Znf513 Zinc finger protein 513 in Mus musculus

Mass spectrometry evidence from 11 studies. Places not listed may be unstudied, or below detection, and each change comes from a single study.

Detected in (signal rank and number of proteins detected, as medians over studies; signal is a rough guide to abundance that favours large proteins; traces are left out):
- MII oocytes — no. 2100 of 5200 (2 studies, 1200 to 2900)
- late 1-cell embryo — no. 2400 of 5200 (2 studies, 1700 to 3100)
- microglia — no. 4000 of 8300 (2 studies, 3200 to 4800)

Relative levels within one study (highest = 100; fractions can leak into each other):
- MII oocytes 100, late 1-cell embryo 68, blastocyst 24
- microglia 100, cultured microglia 1

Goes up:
- anti-CD40 + IL-4 (40 h) vs naive, in B cells purified from lymph nodes of adult C57BL/6 mice: 2.1× (n=3)
- CCl4 vs olive oil control, in liver of male C57BL/6 mice: 1.6× (n=3)
- Psmb7 knockout vs ROSA control knockout, both stimulated with LPS, in RAW264.7-Dox-Cas9 mouse macrophage cells with Cas9 induced by doxycycline: 2.4× (n=3)

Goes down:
- TLR9 ligand added vs none, in wild-type B cells stimulated with anti-IgM and anti-CD40, in splenic CD23+ B cells from mice, purified and stimulated in vitro: 1.4× (n=4)
- TLR9 ligand added vs none, in Rock1 knockout B cells stimulated with anti-IgM and anti-CD40, in splenic CD23+ B cells from mice, purified and stimulated in vitro: 1.5× (n=4)
- NPLC0393 vs no NPLC0393, both with CCl4, in liver of male C57BL/6 mice: 1.7× (n=3)
- IL-4 vs untreated, in cultured primary mouse mast cells: 1.6× (n=4)
- IgE and IL-4 vs untreated, in cultured primary mouse mast cells: 1.9× (n=4)
- IL-4 and IL-33 vs untreated, in cultured primary mouse mast cells: 2× (n=4)

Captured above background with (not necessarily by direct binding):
- Mta2-GFP pull-down vs untagged control pull-down, both after Mbd3 deletion, in anti-GFP pull-downs from nuclear extracts of mouse E14 embryonic stem cells: quantified only in Mta2 bait Mbd3 deleted (n=3, technical repeats)

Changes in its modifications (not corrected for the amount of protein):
- S253 phosphorylation (Q6PD29): JAK2 V617F vs wild-type JAK2, both untreated, in mouse Ba/F3 pro-B cells expressing JAK2: 4.7× lower (n=4)
- S253 phosphorylation (Q6PD29): ruxolitinib and EPO vs EPO alone, wild-type JAK2, in mouse Ba/F3 pro-B cells expressing JAK2: 1.8× lower (n=4)
- S96 and/or S99 phosphorylation (Q6PD29): JAK2 V617F vs wild-type JAK2, both untreated, in mouse Ba/F3 pro-B cells expressing JAK2: 3.1× lower (n=4)
- S96 and/or S99 phosphorylation (Q6PD29): Ybx1 shRNA knockdown vs non-targeting shRNA, in mouse Ba/F3 pro-B cells expressing JAK2 V617F: quantified only in shNT control (n=4)